# Proteins of size-exclusion-isolated extracellular vesicles from plasma of people with untreated pulmonary tuberculosis

Extracellular vesicles, including exosomes, were isolated by size-exclusion chromatography from EDTA blood plasma of adults in Ethiopia with active pulmonary tuberculosis, diagnosed by a sputum Mycobacterium tuberculosis nucleic-acid test and not yet treated. Vesicle proteins were quantified with isobaric tandem mass tags. Plasma vesicle preparations of this kind also contain co-isolated lipoproteins and abundant plasma proteins.

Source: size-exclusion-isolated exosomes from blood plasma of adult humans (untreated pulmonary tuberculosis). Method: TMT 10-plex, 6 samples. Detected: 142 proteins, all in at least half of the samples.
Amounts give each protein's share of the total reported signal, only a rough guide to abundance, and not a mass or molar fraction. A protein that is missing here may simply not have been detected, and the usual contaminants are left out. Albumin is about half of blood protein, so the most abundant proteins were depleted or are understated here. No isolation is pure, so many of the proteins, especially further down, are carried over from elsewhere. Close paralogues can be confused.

gene name	name	amount (ppm)	seen in	usual location
APOB	Apolipoprotein B-100	300000	6/6	cytoplasm and secreted
HP	Haptoglobin	65000	6/6	secreted
APOA1	Apolipoprotein A-I	60000	6/6	secreted
A2M	Alpha-2-macroglobulin	51000	6/6	secreted
FGA	Fibrinogen alpha chain	50000	6/6	secreted
C4BPA	C4b-binding protein alpha chain	38000	6/6	secreted
IGHM	Immunoglobulin heavy constant mu	31000	6/6	secreted and cell membrane
FGB	Fibrinogen beta chain	27000	6/6	secreted
FGG	Fibrinogen gamma chain	25000	6/6	secreted
THBS1	Thrombospondin-1	21000	6/6	secreted and cell surface
IGKC	Immunoglobulin kappa constant	18000	6/6	secreted and cell membrane
SERPINA1	Alpha-1-antitrypsin	16000	6/6	secreted and endoplasmic reticulum
C3	Complement C3	15000	6/6	secreted and cell surface
VWF	von Willebrand factor	15000	6/6	secreted and extracellular space
FCN3	Ficolin-3	12000	6/6	secreted
CLU	Clusterin	12000	6/6	secreted and cytoplasm
FCGBP	IgGFc-binding protein	11000	6/6	secreted
C1R	Complement C1r subcomponent	11000	6/6	secreted and cell surface
IGHA1	Immunoglobulin heavy constant alpha 1	10000	6/6	secreted and cell membrane
SAA4	Serum amyloid A-4 protein	9500	6/6	secreted
APOE	Apolipoprotein E	8400	6/6	secreted and extracellular space
LGALS3BP	Galectin-3-binding protein	7700	6/6	secreted and extracellular space
PROS1	Vitamin K-dependent protein S	7300	6/6	secreted
C4BPB	C4b-binding protein beta chain	6500	6/6	secreted
LPA	Apolipoprotein(a)	6500	6/6	
TF	Serotransferrin	6300	6/6	secreted
IGLL5/IGLC1	Immunoglobulin lambda-like polypeptide 5	6100	6/6	secreted
C4B/C4A	Complement C4-B	5600	6/6	secreted and synapse
MMRN1	Multimerin-1	4500	6/6	secreted
APOA2	Apolipoprotein A-II	4500	6/6	secreted
CD5L	CD5 antigen-like	4000	6/6	secreted and cytoplasm
PF4/PF4V1	Platelet factor 4	3900	6/6	secreted
PRG4	Proteoglycan 4	3500	6/6	secreted
ACTG1/ACTB/ACTG2/…	Actin, cytoplasmic 2	3400	6/6	cytoplasm and cytoskeleton
JCHAIN	Immunoglobulin J chain	2900	6/6	secreted
IGHG3	Immunoglobulin heavy constant gamma 3	2800	6/6	secreted and cell membrane
ITGA2B	Integrin alpha-IIb	2700	6/6	membrane
APOC1	Apolipoprotein C-I	2700	6/6	secreted
ITGB3	Integrin beta-3	2500	6/6	cell membrane and cell projection
GC	Vitamin D-binding protein	2500	6/6	secreted
VTN	Vitronectin	2500	6/6	secreted and extracellular space
TLN1	Talin-1	2400	6/6	cell projection and ruffle membrane
STOM	Stomatin	2400	6/6	cell membrane and cytoplasm
IGHG2	Immunoglobulin heavy constant gamma 2	2400	6/6	secreted and cell membrane
F5	Coagulation factor V	2400	6/6	secreted
APOA4	Apolipoprotein A-IV	2100	6/6	secreted
HPR	Haptoglobin-related protein	1700	6/6	secreted
CP	Ceruloplasmin	1600	6/6	secreted
PON1	Serum paraoxonase/arylesterase 1	1600	6/6	secreted and extracellular space
FLNA	Filamin-A	1600	6/6	cytoplasm and cell cortex
IGLC3/IGLC2	Immunoglobulin lambda constant 3	1600	6/6	secreted and cell membrane
APOD	Apolipoprotein D	1500	6/6	secreted
APOC3	Apolipoprotein C-III	1500	6/6	secreted
IGHV3-7/IGHV3-21/IGHV3-48/…	Immunoglobulin heavy variable 3-7	1100	6/6	secreted and cell membrane
SAA2	Serum amyloid A-2 protein	1100	6/6	secreted
IGKV2-28/IGKV2-40/IGKV2D-28/…	Immunoglobulin kappa variable 2-28	1100	3/6	secreted and cell membrane
FN1	Fibronectin	1100	6/6	secreted and extracellular space
SERPINA3	Alpha-1-antichymotrypsin	1000	6/6	secreted
APOM	Apolipoprotein M	1000	6/6	secreted
ITGB1	Integrin beta-1	1000	6/6	cell membrane and cell projection
IGKV4-1	Immunoglobulin kappa variable 4-1	970	6/6	secreted and cell membrane
IGLV8-61	Immunoglobulin lambda variable 8-61	950	6/6	secreted and cell membrane
RAP1B/RAP1BL/RAP1A	Ras-related protein Rap-1b	900	6/6	cell membrane and cytoplasm
APOH	Beta-2-glycoprotein 1	900	6/6	secreted
CD36	Platelet glycoprotein 4	900	6/6	cell membrane and membrane raft
SERPINC1	Antithrombin-III	880	6/6	secreted and extracellular space
ORM1	Alpha-1-acid glycoprotein 1	850	3/6	secreted
HBB	Hemoglobin subunit beta	850	6/6	
CAMP	Cathelicidin antimicrobial peptide	840	6/6	secreted and vesicle
SLC2A3/SLC2A14	Solute carrier family 2, facilitated glucose transporter member 3	830	6/6	cell membrane and perikaryon
CFH	Complement factor H	830	6/6	secreted
PZP	Pregnancy zone protein	830	3/6	secreted
CD9	CD9 antigen	810	6/6	cell membrane and membrane
C1QB	Complement C1q subcomponent subunit B	800	6/6	secreted and cell surface
IGHV5-51/IGHV5-10-1	Immunoglobulin heavy variable 5-51	750	6/6	secreted and cell membrane
AHSG	Alpha-2-HS-glycoprotein	680	6/6	secreted
APOL1	Apolipoprotein L1	650	6/6	secreted
ITIH4	Inter-alpha-trypsin inhibitor heavy chain H4	640	6/6	secreted
HPX	Hemopexin	630	6/6	secreted
YWHAZ	14-3-3 protein zeta/delta	620	6/6	cytoplasm and melanosome
KNG1	Kininogen-1	600	6/6	secreted and extracellular space
PCYOX1	Prenylcysteine oxidase 1	570	3/6	lysosome
APOC4	Apolipoprotein C-IV	570	6/6	secreted
VCL	Vinculin	560	6/6	cell membrane and cell junction
C1QC	Complement C1q subcomponent subunit C	550	6/6	secreted and cell surface
IGKV3D-11/IGKV3-11	Immunoglobulin kappa variable 3D-11	540	5/6	secreted and cell membrane
IGLV1-51	Immunoglobulin lambda variable 1-51	520	6/6	secreted and cell membrane
CFB	Complement factor B	520	6/6	secreted and cell surface
IGHV4-38-2/IGHV4-30-4/IGHV4-61/…	Immunoglobulin heavy variable 4-38-2	510	6/6	secreted and cell membrane
IGHV6-1	Immunoglobulin heavy variable 6-1	510	6/6	secreted and cell membrane
IGKV3-20	Immunoglobulin kappa variable 3-20	500	6/6	secreted and cell membrane
TNC	Tenascin	500	6/6	secreted and extracellular space
CFL1	Cofilin-1	480	3/6	nucleus and cytoplasm
ITIH2	Inter-alpha-trypsin inhibitor heavy chain H2	460	6/6	secreted
SSC5D	Soluble scavenger receptor cysteine-rich domain-containing protein SSC5D	460	6/6	secreted and cytoplasm
HBA1	Hemoglobin subunit alpha	450	6/6	
ICAM2	Intercellular adhesion molecule 2	440	6/6	membrane and cell projection
IGHV4-28	Immunoglobulin heavy variable 4-28	390	6/6	secreted and cell membrane
CAP1	Adenylyl cyclase-associated protein 1	380	6/6	cell membrane
GAPDH	Glyceraldehyde-3-phosphate dehydrogenase	380	6/6	cytoplasm and cytosol
CAVIN2	Caveolae-associated protein 2	370	6/6	cytoplasm and cytosol
A1BG	Alpha-1B-glycoprotein	360	6/6	secreted
IGHV3-74	Immunoglobulin heavy variable 3-74	350	6/6	secreted and cell membrane
IGHV1-18	Immunoglobulin heavy variable 1-18	300	6/6	secreted and cell membrane
APOF	Apolipoprotein F	300	3/6	secreted
C9	Complement component C9	270	6/6	secreted and target cell membrane
TTR	Transthyretin	270	3/6	secreted and cytoplasm
PFN1	Profilin-1	250	6/6	cytoplasm and cytoskeleton
ENO1	Alpha-enolase	230	6/6	cytoplasm and cell membrane
PKM	Pyruvate kinase PKM	220	6/6	cytoplasm and nucleus
H2BC13/H2BC14/H2BC15/…	Histone H2B type 1-L	220	3/6	nucleus and chromosome
IGHV3-72	Immunoglobulin heavy variable 3-72	210	6/6	secreted and cell membrane
CD151	CD151 antigen	210	6/6	cell membrane
IGHG4	Immunoglobulin heavy constant gamma 4	200	6/6	secreted and cell membrane
ADAM10	Disintegrin and metalloproteinase domain-containing protein 10	180	6/6	cell membrane and Golgi
AGT	Angiotensinogen	170	3/6	secreted
TUBA3D/TUBA3C/TUBA1C/…	Tubulin alpha-3D chain	170	3/6	cytoplasm and cytoskeleton
UBB	Ubiquitin-60S ribosomal protein L40	160	3/6	
WDR1	WD repeat-containing protein 1	150	3/6	cytoplasm and cytoskeleton
IGLV3-10	Immunoglobulin lambda variable 3-10	150	6/6	secreted and cell membrane
ALDOA/ALDOC/ALDOB	Fructose-bisphosphate aldolase A	140	6/6	cytoplasm and myofibril
HRG	Histidine-rich glycoprotein	140	6/6	secreted
GPLD1	Phosphatidylinositol-glycan-specific phospholipase D	120	3/6	secreted
FERMT3	Fermitin family homolog 3	120	3/6	cell projection and podosome
S100A8	Protein S100-A8	100	3/6	secreted and cytoplasm
PLG	Plasminogen	96	6/6	secreted
CPN2	Carboxypeptidase N subunit 2	92	6/6	secreted
HSPA8	Heat shock cognate 71 kDa protein	80	5/6	cytoplasm and melanosome
F13A1	Coagulation factor XIII A chain	76	6/6	cytoplasm and secreted
ITGA6	Integrin alpha-6	75	6/6	cell membrane
CFI	Complement factor I	60	3/6	secreted and extracellular space
GNB4/GNB2/GNB1	Guanine nucleotide-binding protein subunit beta-4	59	6/6	
SERPING1	Plasma protease C1 inhibitor	56	3/6	secreted
IGLV1-47	Immunoglobulin lambda variable 1-47	54	5/6	secreted and cell membrane
COLEC10	Collectin-10	53	6/6	secreted and Golgi
TPI1	Triosephosphate isomerase	52	3/6	cytoplasm
C1S	Complement C1s subcomponent	49	3/6	secreted and cell surface
IGHV3-73	Immunoglobulin heavy variable 3-73	41	3/6	secreted and cell membrane
IGLV3-16	Immunoglobulin lambda variable 3-16	36	3/6	secreted and cell membrane
YWHAG	14-3-3 protein gamma	34	3/6	cytoplasm and cytosol
GP1BA	Platelet glycoprotein Ib alpha chain	18	3/6	membrane
HLA-B	HLA class I histocompatibility antigen, B alpha chain	6.2	3/6	cell membrane and endoplasmic reticulum

Apolipoprotein B-100 leads the list, followed by acute-phase and coagulation proteins such as haptoglobin, alpha-2-macroglobulin, fibrinogen and complement C3. Platelet proteins (integrin alpha-IIb and beta-3, platelet factor 4, talin-1, multimerin-1, thrombospondin-1) are also prominent, consistent with a platelet-derived share of circulating vesicles.